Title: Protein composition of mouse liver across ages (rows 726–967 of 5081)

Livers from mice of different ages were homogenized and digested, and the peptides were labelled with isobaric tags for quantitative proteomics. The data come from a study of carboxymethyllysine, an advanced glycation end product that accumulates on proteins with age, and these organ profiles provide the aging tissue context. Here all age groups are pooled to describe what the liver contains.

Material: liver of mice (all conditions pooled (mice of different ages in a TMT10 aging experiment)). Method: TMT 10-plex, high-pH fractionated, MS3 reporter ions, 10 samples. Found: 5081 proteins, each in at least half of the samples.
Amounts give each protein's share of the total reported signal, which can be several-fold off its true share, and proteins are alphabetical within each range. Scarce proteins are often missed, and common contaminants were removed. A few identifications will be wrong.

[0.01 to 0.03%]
Aacs (Acetoacetyl-CoA synthetase) [Q9D2R0]; Abcc2 (ATP-binding cassette sub-family C member 2) [Q8VI47]; Acacb (Acetyl-CoA carboxylase 2) [E9Q4Z2]; Acad9 (Complex I assembly factor ACAD9, mitochondrial) [Q8JZN5]; Acbd5 (Acyl-CoA-binding domain-containing protein 5) [Q5XG73]; Acot12 (Acetyl-coenzyme A thioesterase) [Q9DBK0]; Acy3 (N-acyl-aromatic-L-amino acid amidohydrolase (carboxylate-forming)) [Q91XE4]; Adhfe1 (Hydroxyacid-oxoacid transhydrogenase, mitochondrial) [Q8R0N6]; Afg3l2/Afg3l1 (Mitochondrial inner membrane m-AAA protease component AFG3L2) [Q8JZQ2]; Agmat (Guanidino acid hydrolase, mitochondrial) [A2AS89]; Aimp1 (Aminoacyl tRNA synthase complex-interacting multifunctional protein 1) [P31230]; Akr1b1 (Aldo-keto reductase family 1 member B1) [P45376]; Akr1e2 (1,5-anhydro-D-fructose reductase) [Q9DCT1]; Anxa7 (Annexin A7) [Q07076]; Aox1 (Aldehyde oxidase 1) [O54754]; Ap2m1 (AP-2 complex subunit mu) [P84091]; Apeh (Acylamino-acid-releasing enzyme) [Q8R146]; Apoa2 (Apolipoprotein A-II) [P09813]; Apoa4 (Apolipoprotein A-IV) [P06728]; Arpc4 (Actin-related protein 2/3 complex subunit 4) [P59999]; As3mt (Arsenite methyltransferase) [Q91WU5]; Asgr2 (Asialoglycoprotein receptor 2) [P24721]; Atp5me (ATP synthase F(0) complex subunit e, mitochondrial) [Q06185]; Atp6v1a (V-type proton ATPase catalytic subunit A) [P50516]; Atp6v1e1 (V-type proton ATPase subunit E 1) [P50518]; Bckdha (2-oxoisovalerate dehydrogenase subunit alpha, mitochondrial) [P50136]; Bckdhb (2-oxoisovalerate dehydrogenase subunit beta, mitochondrial) [Q6P3A8].
Bsg (Basigin) [P18572]; Bzw1 (eIF5-mimic protein 2) [Q9CQC6]; C4b (Complement C4-B) [P01029]; Cap1 (Adenylyl cyclase-associated protein 1) [P40124]; Caprin1 (Caprin-1) [Q60865]; Capza2 (F-actin-capping protein subunit alpha-2) [P47754]; Ccdc47 (PAT complex subunit CCDC47) [Q9D024]; Cdc37 (Hsp90 co-chaperone Cdc37) [Q61081]; Cdc42 (Cell division control protein 42 homolog) [P60766]; Ces1e (Carboxylesterase 1E) [Q64176]; Ces3b (Carboxylesterase 3B) [Q8VCU1]; Cfl2 (Cofilin-2) [P45591]; Coasy (Bifunctional coenzyme A synthase) [Q9DBL7]; Copg1 (Coatomer subunit gamma-1) [Q9QZE5]; Coq8a (Atypical kinase COQ8A, mitochondrial) [Q60936]; Cox6c (Cytochrome c oxidase subunit 6C) [Q9CPQ1]; Cp (Ceruloplasmin) [Q61147]; Csde1 (Cold shock domain-containing protein E1) [Q91W50]; Ctsh (Pro-cathepsin H) [P49935]; Ctsz (Cathepsin Z) [Q9WUU7]; Cttn (Src substrate cortactin) [Q60598]; Cyp2j5 (Cytochrome P450 2J5) [O54749]; Cyp4v2 (Cytochrome P450 4V2) [Q9DBW0]; Dctn2 (Dynactin subunit 2) [Q99KJ8]; Ddc (Aromatic-L-amino-acid decarboxylase) [O88533]; Ddi2 (Protein DDI1 homolog 2) [A2ADY9]; Ddx1 (ATP-dependent RNA helicase DDX1) [Q91VR5].
Ddx17/Ddx5 (Probable ATP-dependent RNA helicase DDX17) [Q501J6]; Ddx39b (Spliceosome RNA helicase Ddx39b) [Q9Z1N5]; Dnaja1 (DnaJ homolog subfamily A member 1) [P63037]; Dnajb11 (DnaJ homolog subfamily B member 11) [Q99KV1]; Dpysl2 (Dihydropyrimidinase-related protein 2) [O08553]; Eftud2 (116 kDa U5 small nuclear ribonucleoprotein component) [O08810]; Egfr (Epidermal growth factor receptor) [Q01279]; Ehd3 (EH domain-containing protein 3) [Q9QXY6]; Eif2s1 (Eukaryotic translation initiation factor 2 subunit 1) [Q6ZWX6]; Eif2s2 (Eukaryotic translation initiation factor 2 subunit 2) [Q99L45]; Eif2s3x/Eif2s3y (Eukaryotic translation initiation factor 2 subunit 3, X-linked) [Q9Z0N1]; Eif3b (Eukaryotic translation initiation factor 3 subunit B) [Q8JZQ9]; Eif3c (Eukaryotic translation initiation factor 3 subunit C) [Q8R1B4]; Eif3i (Eukaryotic translation initiation factor 3 subunit I) [Q9QZD9]; Eif3j1 (Eukaryotic translation initiation factor 3 subunit J-A) [Q3UGC7]; Eif4a2 (Eukaryotic initiation factor 4A-II) [P10630]; Eif4b (Eukaryotic translation initiation factor 4B) [Q8BGD9]; Eif5 (Eukaryotic translation initiation factor 5) [P59325]; Eif5b (Eukaryotic translation initiation factor 5B) [Q05D44]; Eppk1 (Epiplakin) [Q8R0W0]; Etf1 (Eukaryotic peptide chain release factor subunit 1) [Q8BWY3]; Faah (Fatty-acid amide hydrolase 1) [O08914]; Fabp4 (Fatty acid-binding protein, adipocyte) [P04117]; Farsa (Phenylalanine--tRNA ligase alpha subunit) [Q8C0C7]; Fdx1 (Adrenodoxin, mitochondrial) [P46656]; Fdxr (NADPH:adrenodoxin oxidoreductase, mitochondrial) [Q61578]; Fkbp2 (Peptidyl-prolyl cis-trans isomerase FKBP2) [P45878].
Fn1 (Fibronectin) [P11276]; Gars1 (Glycine--tRNA ligase) [Q9CZD3]; Gart (Trifunctional purine biosynthetic protein adenosine-3) [Q64737]; Gckr (Glucokinase regulatory protein) [Q91X44]; Gclm (Glutamate--cysteine ligase regulatory subunit) [O09172]; Glrx3 (Glutaredoxin-3) [Q9CQM9]; Gnpnat1 (Glucosamine 6-phosphate N-acetyltransferase) [Q9JK38]; Gphn (Gephyrin) [Q8BUV3]; Gpx4 (Phospholipid hydroperoxide glutathione peroxidase GPX4) [O70325]; Gsr (Glutathione reductase, mitochondrial) [P47791]; Gstt2 (Glutathione S-transferase theta-2) [Q61133]; Gstt3 (Glutathione S-transferase theta-3) [Q99L20]; H2az1/H2ax/Hist2h2aa1 (Histone H2A.Z) [P0C0S6]; Hao1 (2-Hydroxyacid oxidase 1) [Q9WU19]; Hars1 (Histidine--tRNA ligase, cytoplasmic) [Q61035]; Hint2 (Adenosine 5'-monophosphoramidase HINT2) [Q9D0S9]; Hmgn5 (High mobility group nucleosome-binding domain-containing protein 5) [Q9JL35]; Hnrnpd (Heterogeneous nuclear ribonucleoprotein D0) [Q60668]; Hnrnph2/Hnrnph1 (Heterogeneous nuclear ribonucleoprotein H2) [P70333]; Hnrnpl (Heterogeneous nuclear ribonucleoprotein L) [Q8R081]; Hnrnpul2 (Heterogeneous nuclear ribonucleoprotein U-like protein 2) [Q00PI9]; Hsd17b11/Hsd17b13 (Estradiol 17-beta-dehydrogenase 11) [Q9EQ06]; Hspa1l/Hspa1b (Heat shock 70 kDa protein 1-like) [P16627]; Hykk (Hydroxylysine kinase) [Q5U5V2]; Inhca/Tf (Inhibitor of carbonic anhydrase) [Q9DBD0]; Itgb1 (Integrin beta-1) [P09055]; Itih4 (Inter alpha-trypsin inhibitor, heavy chain 4) [A6X935].
Keg1 (Glycine N-acyltransferase-like protein Keg1) [Q9DCY0]; Khsrp/Fubp1 (Far upstream element-binding protein 2) [Q3U0V1]; Kpnb1 (Importin subunit beta-1) [P70168]; Lactb (Serine beta-lactamase-like protein LACTB, mitochondrial) [Q9EP89]; Lars1 (Leucine--tRNA ligase, cytoplasmic) [Q8BMJ2]; Lima1 (LIM domain and actin-binding protein 1) [Q9ERG0]; Lmnb1 (Lamin-B1) [P14733]; Lrpap1 (Alpha-2-macroglobulin receptor-associated protein) [P55302]; Lum (Lumican) [P51885]; Map4 (Microtubule-associated protein 4) [P27546]; Mars1 (Methionine--tRNA ligase, cytoplasmic) [Q68FL6]; Mecr (Enoyl-[acyl-carrier-protein] reductase, mitochondrial) [Q9DCS3]; Mia2 (Melanoma inhibitory activity protein 2) [Q91ZV0]; Mlec (Malectin) [Q6ZQI3]; Mlycd (Malonyl-CoA decarboxylase, mitochondrial) [Q99J39]; Mrpl12 (Large ribosomal subunit protein bL12m) [Q9DB15]; Mtdh (Protein LYRIC) [Q80WJ7]; Mtpn (Myotrophin) [P62774]; Mup2 (Major urinary protein 2) [P11589]; Mydgf (Myeloid-derived growth factor) [Q9CPT4]; Myl9/Myl12b (Myosin regulatory light polypeptide 9) [Q9CQ19]; Naprt (Nicotinate phosphoribosyltransferase) [Q8CC86]; Nars1 (Asparagine--tRNA ligase, cytoplasmic) [Q8BP47]; Ndufa10 (NADH dehydrogenase [ubiquinone] 1 alpha subcomplex subunit 10, mitochondrial) [Q99LC3]; Ndufa12 (NADH dehydrogenase [ubiquinone] 1 alpha subcomplex subunit 12) [Q7TMF3]; Ndufa7 (NADH dehydrogenase [ubiquinone] 1 alpha subcomplex subunit 7) [Q9Z1P6]; Ndufa8 (NADH dehydrogenase [ubiquinone] 1 alpha subcomplex subunit 8) [Q9DCJ5].
Ndufa9 (NADH dehydrogenase [ubiquinone] 1 alpha subcomplex subunit 9, mitochondrial) [Q9DC69]; Ndufb11 (NADH dehydrogenase [ubiquinone] 1 beta subcomplex subunit 11, mitochondrial) [O09111]; Ndufb5 (NADH dehydrogenase [ubiquinone] 1 beta subcomplex subunit 5, mitochondrial) [Q9CQH3]; Ndufc2 (NADH dehydrogenase [ubiquinone] 1 subunit C2) [Q9CQ54]; Ndufs2 (NADH dehydrogenase [ubiquinone] iron-sulfur protein 2, mitochondrial) [Q91WD5]; Ndufs3 (NADH dehydrogenase [ubiquinone] iron-sulfur protein 3, mitochondrial) [Q9DCT2]; Ndufs6 (NADH dehydrogenase [ubiquinone] iron-sulfur protein 6, mitochondrial) [P52503]; Ndufs7 (NADH dehydrogenase [ubiquinone] iron-sulfur protein 7, mitochondrial) [Q9DC70]; Nipsnap3b (Protein NipSnap homolog 3B) [Q9CQE1]; Nomo1 (BOS complex subunit NOMO1) [Q6GQT9]; Npepps (Puromycin-sensitive aminopeptidase) [Q11011]; Npm1 (Nucleophosmin) [Q61937]; Nudc (Nuclear migration protein nudC) [O35685]; Nudt12 (NAD-capped RNA hydrolase NUDT12) [Q9DCN1]; Pbld2 (Phenazine biosynthesis-like domain-containing protein 2) [Q9CXN7]; Pcbd1 (Pterin-4-alpha-carbinolamine dehydratase) [P61458]; Pcbp2/Pcbp4/Pcbp1/… (Poly(rC)-binding protein 2) [Q61990]; Pcyox1 (Prenylcysteine oxidase 1) [Q9CQF9]; Pdia5 (Protein disulfide-isomerase A5) [Q921X9]; Pdxk (Pyridoxal kinase) [Q8K183]; Phyhd1 (Phytanoyl-CoA dioxygenase domain-containing protein 1) [Q9DB26]; Plg (Plasminogen) [P20918]; Pmpca (Mitochondrial-processing peptidase subunit alpha) [Q9DC61]; Prdx4 (Peroxiredoxin-4) [O08807]; Prkar2a (cAMP-dependent protein kinase type II-alpha regulatory subunit) [P12367]; Prodh2 (Hydroxyproline dehydrogenase) [Q8VCZ9]; Prpf8 (Pre-mRNA-processing-splicing factor 8) [Q99PV0].
Psma6 (Proteasome subunit alpha type-6) [Q9QUM9]; Psmb4 (Proteasome subunit beta type-4) [P99026]; Psmb7 (Proteasome subunit beta type-7) [P70195]; Psmd13 (26S proteasome non-ATPase regulatory subunit 13) [Q9WVJ2]; Psmd4 (26S proteasome non-ATPase regulatory subunit 4) [O35226]; Psmd7 (26S proteasome non-ATPase regulatory subunit 7) [P26516]; Psme2 (Proteasome activator complex subunit 2) [P97372]; Ptbp1 (Polypyrimidine tract-binding protein 1) [P17225]; Rab18 (Ras-related protein Rab-18) [P35293]; Rab1b (Ras-related protein Rab-1B) [Q9D1G1]; Rab2a (Ras-related protein Rab-2A) [P53994]; Rab6a (Ras-related protein Rab-6A) [P35279]; Rars1 (Arginine--tRNA ligase, cytoplasmic) [Q9D0I9]; Retsat (All-trans-retinol 13,14-reductase) [Q64FW2]; Rhoa/Rhob (Transforming protein RhoA) [Q9QUI0]; Rmdn2 (Regulator of microtubule dynamics protein 2) [Q8BSE0]; Rmdn3 (Regulator of microtubule dynamics protein 3) [Q3UJU9]; Rnpep (Aminopeptidase B) [Q8VCT3]; Rpl14 (Large ribosomal subunit protein eL14) [Q9CR57]; Rpl19 (Large ribosomal subunit protein eL19) [P84099]; Rpl24 (Large ribosomal subunit protein eL24) [Q8BP67]; Rpl27 (Large ribosomal subunit protein eL27) [P61358]; Rpl27a (Large ribosomal subunit protein uL15) [P14115]; Rpl32 (Large ribosomal subunit protein eL32) [P62911]; Rpl34 (Large ribosomal subunit protein eL34) [Q9D1R9]; Rpl35 (Large ribosomal subunit protein uL29) [Q6ZWV7]; Rpl35a (Large ribosomal subunit protein eL33) [O55142].
Rps14 (Small ribosomal subunit protein uS11) [P62264]; Rps18 (Small ribosomal subunit protein uS13) [P62270]; Rps20 (Small ribosomal subunit protein uS10) [P60867]; Rps21 (Small ribosomal subunit protein eS21) [Q9CQR2]; Rps25 (Small ribosomal subunit protein eS25) [P62852]; Rps26 (Small ribosomal subunit protein eS26) [P62855]; Rps28 (Small ribosomal subunit protein eS28) [P62858]; Rsu1 (Ras suppressor protein 1) [Q01730]; RTRAF (RNA transcription, translation and transport factor protein) [Q9CQE8]; S100a1 (Protein S100-A1) [P56565]; Sacm1l (Phosphatidylinositol-3-phosphatase SAC1) [Q9EP69]; Sar1b (Small COPII coat GTPase SAR1B) [Q9CQC9]; Sars1 (Serine--tRNA ligase, cytoplasmic) [P26638]; Sbds (Ribosome maturation protein SBDS) [P70122]; Sec22b (Vesicle-trafficking protein SEC22b) [O08547]; Sec63 (Translocation protein SEC63 homolog) [Q8VHE0]; Selenbp1 (Methanethiol oxidase) [P17563]; Sephs2 (Selenide, water dikinase 2) [P97364]; Septin2 (Septin-2) [P42208]; Serbp1 (SERPINE1 mRNA-binding protein 1) [Q9CY58]; Sf3b1 (Splicing factor 3B subunit 1) [Q99NB9]; Sfpq (Splicing factor, proline- and glutamine-rich) [Q8VIJ6]; Shpk (Sedoheptulokinase) [Q9D5J6]; Skp1 (S-phase kinase-associated protein 1) [Q9WTX5]; Slc25a11 (Mitochondrial 2-oxoglutarate/malate carrier protein) [Q9CR62]; Slc25a15 (Mitochondrial ornithine transporter 1) [Q9WVD5]; Slco1a1 (Solute carrier organic anion transporter family member 1A1) [Q9QXZ6].
Slco1b2 (Solute carrier organic anion transporter family member 1B2) [Q9JJL3]; Sntb1 (Beta-1-syntrophin) [Q99L88]; Snx5 (Sorting nexin-5) [Q9D8U8]; Srp54 (Signal recognition particle subunit SRP54) [P14576]; Srp68 (Signal recognition particle subunit SRP68) [Q8BMA6]; Srpra (Signal recognition particle receptor subunit alpha) [Q9DBG7]; Stt3a (Dolichyl-diphosphooligosaccharide--protein glycosyltransferase subunit STT3A) [P46978]; Tagln2 (Transgelin-2) [Q9WVA4]; Tecr (Very-long-chain enoyl-CoA reductase) [Q9CY27]; Timm44 (Mitochondrial import inner membrane translocase subunit TIM44) [O35857]; Tln2 (Talin-2) [Q71LX4]; Tmed10 (Transmembrane emp24 domain-containing protein 10) [Q9D1D4]; Tomm70 (Mitochondrial import receptor subunit TOM70) [Q9CZW5]; Tpm4 (Tropomyosin alpha-4 chain) [Q6IRU2]; Tpr (Nucleoprotein TPR) [F6ZDS4]; Tpt1 (Translationally-controlled tumor protein) [P63028]; Ttc36 (Tetratricopeptide repeat protein 36) [Q8VBW8]; Ube2l3 (Ubiquitin-conjugating enzyme E2 L3) [P68037]; Uqcrb (Cytochrome b-c1 complex subunit 7) [Q9D855]; Vapa (Vesicle-associated membrane protein-associated protein A) [Q9WV55]; Vapb (Vesicle-associated membrane protein-associated protein B) [Q9QY76]; Vdac2 (Non-selective voltage-gated ion channel VDAC2) [Q60930]; Vdac3 (Non-selective voltage-gated ion channel VDAC3) [Q60931]; Vps35 (Vacuolar protein sorting-associated protein 35) [Q9EQH3]; Wdr1 (WD repeat-containing protein 1) [O88342]; Yars1 (Tyrosine--tRNA ligase, cytoplasmic) [Q91WQ3].